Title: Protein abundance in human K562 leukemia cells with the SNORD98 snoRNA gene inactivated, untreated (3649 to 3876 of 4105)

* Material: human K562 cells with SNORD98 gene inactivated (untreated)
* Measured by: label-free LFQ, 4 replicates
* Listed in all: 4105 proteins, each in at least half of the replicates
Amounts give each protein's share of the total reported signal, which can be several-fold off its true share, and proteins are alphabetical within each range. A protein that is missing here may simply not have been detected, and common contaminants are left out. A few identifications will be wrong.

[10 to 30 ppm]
ABCC4 (ATP-binding cassette sub-family C member 4) [O15439]; ABHD12 (Lysophosphatidylserine lipase ABHD12) [Q8N2K0]; ACAD10 (Acyl-CoA dehydrogenase family member 10) [Q6JQN1]; ACADSB (Short/branched chain specific acyl-CoA dehydrogenase, mitochondrial) [P45954]; AKAP17A (A-kinase anchor protein 17A) [Q02040]; AKT1 (RAC-alpha serine/threonine-protein kinase) [P31749]; ALDH6A1 (Methylmalonate-semialdehyde/malonate-semialdehyde dehydrogenase [acylating], mitochondrial) [Q02252]; AMDHD2 (N-acetylglucosamine-6-phosphate deacetylase) [Q9Y303]; AMFR (E3 ubiquitin-protein ligase AMFR) [Q9UKV5]; ANAPC2 (Anaphase-promoting complex subunit 2) [Q9UJX6]; ANKRD13A (Ankyrin repeat domain-containing protein 13A) [Q8IZ07]; ANO10 (Anoctamin-10) [Q9NW15]; ANO6 (Anoctamin-6) [Q4KMQ2]; ANXA4 (Annexin A4) [P09525]; ANXA6 (Annexin A6) [P08133]; AP1S1 (AP-1 complex subunit sigma-1A) [P61966]; APOL2 (Apolipoprotein L2) [Q9BQE5]; ARHGAP35 (Rho GTPase-activating protein 35) [Q9NRY4]; ARMC8 (Armadillo repeat-containing protein 8) [Q8IUR7]; ASMTL (Probable bifunctional dTTP/UTP pyrophosphatase/methyltransferase protein) [O95671]; ATG5 (Autophagy protein 5) [Q9H1Y0].
ATG9A (Autophagy-related protein 9A) [Q7Z3C6]; ATP5ME (ATP synthase F(0) complex subunit e, mitochondrial) [P56385]; ATP6V1D (V-type proton ATPase subunit D) [Q9Y5K8]; ATP7A (Copper-transporting ATPase 1) [Q04656]; AZGP1 (Zinc-alpha-2-glycoprotein) [P25311]; BMI1 (Polycomb complex protein BMI-1) [P35226]; BPTF (Nucleosome-remodeling factor subunit BPTF) [Q12830]; C19orf47 (Uncharacterized protein C19orf47) [Q8N9M1]; C2CD2L (Phospholipid transfer protein C2CD2L) [O14523]; C2orf49 (Ashwin) [Q9BVC5]; CALCOCO2 (Calcium-binding and coiled-coil domain-containing protein 2) [Q13137]; CAND2 (Cullin-associated NEDD8-dissociated protein 2) [O75155]; CCDC137 (Coiled-coil domain-containing protein 137) [Q6PK04]; CCDC22 (Coiled-coil domain-containing protein 22) [O60826]; CCDC43 (Coiled-coil domain-containing protein 43) [Q96MW1]; CCDC88A (Girdin) [Q3V6T2]; CCDC93 (Coiled-coil domain-containing protein 93) [Q567U6]; CCNL2 (Cyclin-L2) [Q96S94]; CDCA2 (Cell division cycle-associated protein 2) [Q69YH5]; CDK5RAP1 (Mitochondrial tRNA methylthiotransferase CDK5RAP1) [Q96SZ6]; CFDP1 (Craniofacial development protein 1) [Q9UEE9].
CHD7 (Chromodomain-helicase-DNA-binding protein 7) [Q9P2D1]; CHMP1A (Charged multivesicular body protein 1a) [Q9HD42]; CHUK (Inhibitor of nuclear factor kappa-B kinase subunit alpha) [O15111]; CIZ1 (Cip1-interacting zinc finger protein) [Q9ULV3]; CLCN3 (H(+)/Cl(-) exchange transporter 3) [P51790]; COMMD9 (COMM domain-containing protein 9) [Q9P000]; COMTD1 (Catechol O-methyltransferase domain-containing protein 1) [Q86VU5]; CTDP1 (RNA polymerase II subunit A C-terminal domain phosphatase) [Q9Y5B0]; CTSA (Lysosomal protective protein) [P10619]; CYP51A1 (Lanosterol 14-alpha demethylase) [Q16850]; D2HGDH (D-2-hydroxyglutarate dehydrogenase, mitochondrial) [Q8N465]; DECR2 (Peroxisomal 2,4-dienoyl-CoA reductase [(3E)-enoyl-CoA-producing]) [Q9NUI1]; DEF6 (Differentially expressed in FDCP 6 homolog) [Q9H4E7]; DIS3L (DIS3-like exonuclease 1) [Q8TF46]; DMD (Dystrophin) [P11532]; DNAJC13 (DnaJ homolog subfamily C member 13) [O75165]; DNAJC16 (DnaJ homolog subfamily C member 16) [Q9Y2G8]; DOLPP1 (Dolichyldiphosphatase 1) [Q86YN1]; DPH1 (2-(3-amino-3-carboxypropyl)histidine synthase subunit 1) [Q9BZG8]; DPM3 (Dolichol-phosphate mannosyltransferase subunit 3) [Q9P2X0]; DSG2 (Desmoglein-2) [Q14126].
DUSP9 (Dual specificity protein phosphatase 9) [Q99956]; ECSIT (Evolutionarily conserved signaling intermediate in Toll pathway, mitochondrial) [Q9BQ95]; EEF1AKMT4/EEF1AKMT4-ECE2 (EEF1A lysine methyltransferase 4) [P0DPD7]; EGLN1/EGLN3 (Egl nine homolog 1) [Q9GZT9]; EP300 (Histone acetyltransferase p300) [Q09472]; ERLEC1 (Endoplasmic reticulum lectin 1) [Q96DZ1]; FAM20B (Glycosaminoglycan xylosylkinase) [O75063]; FAM83D (Protein FAM83D) [Q9H4H8]; FRYL (Protein furry homolog-like) [O94915]; FUCA2 (Plasma alpha-L-fucosidase) [Q9BTY2]; GATD1 (Glutamine amidotransferase-like class 1 domain-containing protein 1) [Q8NB37]; GCC2 (GRIP and coiled-coil domain-containing protein 2) [Q8IWJ2]; GDAP2 (Ganglioside-induced differentiation-associated protein 2) [Q9NXN4]; GIGYF1 (GRB10-interacting GYF protein 1) [O75420]; GK/GK3 (Glycerol kinase) [P32189]; GOLGA5 (Golgin subfamily A member 5) [Q8TBA6]; GOPC (Golgi-associated PDZ and coiled-coil motif-containing protein) [Q9HD26]; GOSR2 (Golgi SNAP receptor complex member 2) [O14653]; GPBP1L1 (Vasculin-like protein 1) [Q9HC44]; GRK6 (G protein-coupled receptor kinase 6) [P43250]; GUF1 (Translation factor GUF1, mitochondrial) [Q8N442].
HDHD2 (Haloacid dehalogenase-like hydrolase domain-containing protein 2) [Q9H0R4]; HMG20A (High mobility group protein 20A) [Q9NP66]; HMGN4 (High mobility group nucleosome-binding domain-containing protein 4) [O00479]; ICMT (Protein-S-isoprenylcysteine O-methyltransferase) [O60725]; INTS12 (Integrator complex subunit 12) [Q96CB8]; INTS4 (Integrator complex subunit 4) [Q96HW7]; IPO13 (Importin-13) [O94829]; IRF2BPL (Probable E3 ubiquitin-protein ligase IRF2BPL) [Q9H1B7]; JPT2 (Jupiter microtubule associated homolog 2) [Q9H910]; KATNB1 (Katanin p80 WD40 repeat-containing subunit B1) [Q9BVA0]; KDM3A (Lysine-specific demethylase 3A) [Q9Y4C1]; KDM5B (Lysine-specific demethylase 5B) [Q9UGL1]; KIAA1143 (Uncharacterized protein KIAA1143) [Q96AT1]; KIAA2013 (Uncharacterized protein KIAA2013) [Q8IYS2]; KIF13B (Kinesin-like protein KIF13B) [Q9NQT8]; KIF1B (Kinesin-like protein KIF1B) [O60333]; KLHDC4 (Kelch domain-containing protein 4) [Q8TBB5]; KMT2A (Histone-lysine N-methyltransferase 2A) [Q03164]; KMT2D (Histone-lysine N-methyltransferase 2D) [O14686]; KNL1 (Outer kinetochore KNL1 complex subunit KNL1) [Q8NG31]; KYAT1 (Kynurenine--oxoglutarate transaminase 1) [Q16773].
L2HGDH (L-2-hydroxyglutarate dehydrogenase, mitochondrial) [Q9H9P8]; LCMT1 (Leucine carboxyl methyltransferase 1) [Q9UIC8]; LRCH3 (DISP complex protein LRCH3) [Q96II8]; LRCH4 (Leucine-rich repeat and calponin homology domain-containing protein 4) [O75427]; LRSAM1 (E3 ubiquitin-protein ligase LRSAM1) [Q6UWE0]; LUZP1 (Leucine zipper protein 1) [Q86V48]; MADD (MAP kinase-activating death domain protein) [Q8WXG6]; MAN1B1 (Endoplasmic reticulum mannosyl-oligosaccharide 1,2-alpha-mannosidase) [Q9UKM7]; MBD2 (Methyl-CpG-binding domain protein 2) [Q9UBB5]; MCAT (Malonyl-CoA-acyl carrier protein transacylase, mitochondrial) [Q8IVS2]; MED1 (Mediator of RNA polymerase II transcription subunit 1) [Q15648]; MED19 (Mediator of RNA polymerase II transcription subunit 19) [A0JLT2]; MEF2C (Myocyte-specific enhancer factor 2C) [Q06413]; METTL1 (tRNA (guanine-N(7)-)-methyltransferase) [Q9UBP6]; MFSD10 (Major facilitator superfamily domain-containing protein 10) [Q14728]; Mgu (Uroporphyrinogen-III synthase) [P10746]; MICU1 (Calcium uptake protein 1, mitochondrial) [Q9BPX6]; MIER1 (Mesoderm induction early response protein 1) [Q8N108]; MINDY3 (Ubiquitin carboxyl-terminal hydrolase MINDY-3) [Q9H8M7]; MMGT1 (ER membrane protein complex subunit 5) [Q8N4V1]; MON1B (Vacuolar fusion protein MON1 homolog B) [Q7L1V2].
MPHOSPH8 (M-phase phosphoprotein 8) [Q99549]; MRPL20 (Large ribosomal subunit protein bL20m) [Q9BYC9]; MRPL30 (Large ribosomal subunit protein uL30m) [Q8TCC3]; MRPL34 (Large ribosomal subunit protein bL34m) [Q9BQ48]; MRPL44 (Large ribosomal subunit protein mL44) [Q9H9J2]; MRPL47 (Large ribosomal subunit protein uL29m) [Q9HD33]; MTMR14 (Phosphatidylinositol-3,5-bisphosphate 3-phosphatase MTMR14) [Q8NCE2]; MYD88 (Myeloid differentiation primary response protein MyD88) [Q99836]; MYO19 (Unconventional myosin-XIX) [Q96H55]; NAB2 (NGFI-A-binding protein 2) [Q15742]; NARF (Nuclear prelamin A recognition factor) [Q9UHQ1]; NDUFAF7 (Protein arginine methyltransferase NDUFAF7, mitochondrial) [Q7L592]; NECAP1 (Adaptin ear-binding coat-associated protein 1) [Q8NC96]; NEPRO (Nucleolus and neural progenitor protein) [Q6NW34]; NFKB2 (Nuclear factor NF-kappa-B p100 subunit) [Q00653]; NFXL1 (NF-X1-type zinc finger protein NFXL1) [Q6ZNB6]; NISCH (Nischarin) [Q9Y2I1]; NME3 (Nucleoside diphosphate kinase 3) [Q13232]; NR2F2/NR2F1 (COUP transcription factor 2) [P24468]; NSD3 (Histone-lysine N-methyltransferase NSD3) [Q9BZ95]; NUB1 (NEDD8 ultimate buster 1) [Q9Y5A7].
OSBPL2 (Oxysterol-binding protein-related protein 2) [Q9H1P3]; OTUD4 (OTU domain-containing protein 4) [Q01804]; PAN2 (PAN2-PAN3 deadenylation complex catalytic subunit PAN2) [Q504Q3]; PARL (Presenilin-associated rhomboid-like protein, mitochondrial) [Q9H300]; PATL1 (Protein PAT1 homolog 1) [Q86TB9]; PCYOX1L (Prenylcysteine oxidase 1-like) [Q8NBM8]; PDK1 ([Pyruvate dehydrogenase (acetyl-transferring)] kinase isozyme 1, mitochondrial) [Q15118]; PDPK2P/PDPK1 (Putative 3-phosphoinositide-dependent protein kinase 2) [Q6A1A2]; PFKFB4 (6-phosphofructo-2-kinase/fructose-2,6-bisphosphatase 4) [Q16877]; PHF14 (PHD finger protein 14) [O94880]; PI4KB (Phosphatidylinositol 4-kinase beta) [Q9UBF8]; PIK3R2 (Phosphatidylinositol 3-kinase regulatory subunit beta) [O00459]; PLSCR1 (Phospholipid scramblase 1) [O15162]; POLR1D (DNA-directed RNA polymerases I and III subunit RPAC2) [P0DPB6]; POLR3D (DNA-directed RNA polymerase III subunit RPC4) [P05423]; POP4 (Ribonuclease P protein subunit p29) [O95707]; PRKCQ (Protein kinase C theta type) [Q04759]; PROS1 (Vitamin K-dependent protein S) [P07225]; PUS7L (Pseudouridylate synthase PUS7L) [Q9H0K6]; RAB9A (Ras-related protein Rab-9A) [P51151]; RAD9A (Cell cycle checkpoint control protein RAD9A) [Q99638].
RANBP10 (Ran-binding protein 10) [Q6VN20]; RAP1GAP (Rap1 GTPase-activating protein 1) [P47736]; RCCD1 (RCC1 domain-containing protein 1) [A6NED2]; RERE (Arginine-glutamic acid dipeptide repeats protein) [Q9P2R6]; RMC1 (Regulator of MON1-CCZ1 complex) [Q96DM3]; RNPC3 (RNA-binding region-containing protein 3) [Q96LT9]; RPP14 (Ribonuclease P protein subunit p14) [O95059]; RPP25L (Ribonuclease P protein subunit p25-like protein) [Q8N5L8]; SCLY (Selenocysteine lyase) [Q96I15]; SDSL (Serine dehydratase-like) [Q96GA7]; SEL1L (Protein sel-1 homolog 1) [Q9UBV2]; SENP1 (Sentrin-specific protease 1) [Q9P0U3]; SETD3 (Actin-histidine N-methyltransferase) [Q86TU7]; SH3BGRL2 (SH3 domain-binding glutamic acid-rich-like protein 2) [Q9UJC5]; SLC12A4 (Solute carrier family 12 member 4) [Q9UP95]; SLC25A17 (Peroxisomal membrane protein PMP34) [O43808]; SLC25A32 (Solute carrier family 25 member 32) [Q9H2D1]; SLX9 (Ribosome biogenesis protein SLX9 homolog) [Q9NSI2]; SMC5 (Structural maintenance of chromosomes protein 5) [Q8IY18]; SMG7 (Nonsense-mediated mRNA decay factor SMG7) [Q92540]; SMG8 (Nonsense-mediated mRNA decay factor SMG8) [Q8ND04].
SNF8 (Vacuolar-sorting protein SNF8) [Q96H20]; SRBD1 (S1 RNA-binding domain-containing protein 1) [Q8N5C6]; SRR (Serine racemase) [Q9GZT4]; STAT6 (Signal transducer and activator of transcription 6) [P42226]; STK3 (Serine/threonine-protein kinase 3) [Q13188]; TAF6L (TAF6-like RNA polymerase II p300/CBP-associated factor-associated factor 65 kDa subunit 6L) [Q9Y6J9]; TAF9/TAF9B (Transcription initiation factor TFIID subunit 9) [Q16594]; TEFM (Transcription elongation factor, mitochondrial) [Q96QE5]; THNSL1 (Threonine synthase-like 1) [Q8IYQ7]; TMF1 (TATA element modulatory factor) [P82094]; TNFAIP8 (Tumor necrosis factor alpha-induced protein 8) [O95379]; TONSL (Tonsoku-like protein) [Q96HA7]; TOR4A (Torsin-4A) [Q9NXH8]; TPST2 (Protein-tyrosine sulfotransferase 2) [O60704]; TRABD (TraB domain-containing protein) [Q9H4I3]; TRAPPC6B (Trafficking protein particle complex subunit 6B) [Q86SZ2]; TRIM11 (E3 ubiquitin-protein ligase TRIM11) [Q96F44]; TRIM38 (E3 ubiquitin-protein ligase TRIM38) [O00635]; TRIM65 (E3 ubiquitin-protein ligase TRIM65) [Q6PJ69]; TTI2 (TELO2-interacting protein 2) [Q6NXR4]; TUT7 (Terminal uridylyltransferase 7) [Q5VYS8].
UBE2T (Ubiquitin-conjugating enzyme E2 T) [Q9NPD8]; UQCC1 (Ubiquinol-cytochrome c reductase complex assembly factor 1) [Q9NVA1]; USP22/USP27X (Ubiquitin carboxyl-terminal hydrolase 22) [Q9UPT9]; VARS2 (Valine--tRNA ligase, mitochondrial) [B7ZL25]; VPS13A (Intermembrane lipid transfer protein VPS13A) [Q96RL7]; VPS13C (Intermembrane lipid transfer protein VPS13C) [Q709C8]; VPS26C (Vacuolar protein sorting-associated protein 26C) [O14972]; VPS35L (VPS35 endosomal protein-sorting factor-like) [Q7Z3J2]; VWA8 (von Willebrand factor A domain-containing protein 8) [A3KMH1]; WASH6P/WASH3P/WASH2P/… (WAS protein family homolog 6) [Q9NQA3]; WDR45 (WD repeat domain phosphoinositide-interacting protein 4) [Q9Y484]; WNK4 (Serine/threonine-protein kinase WNK4) [Q96J92]; YIF1B (Protein YIF1B) [Q5BJH7]; ZBTB21 (Zinc finger and BTB domain-containing protein 21) [Q9ULJ3]; ZCCHC3 (Zinc finger CCHC domain-containing protein 3) [Q9NUD5]; ZHX1 (Zinc fingers and homeoboxes protein 1) [Q9UKY1]; ZNF316 (Zinc finger protein 316) [A6NFI3]; ZNF385A (Zinc finger protein 385A) [Q96PM9].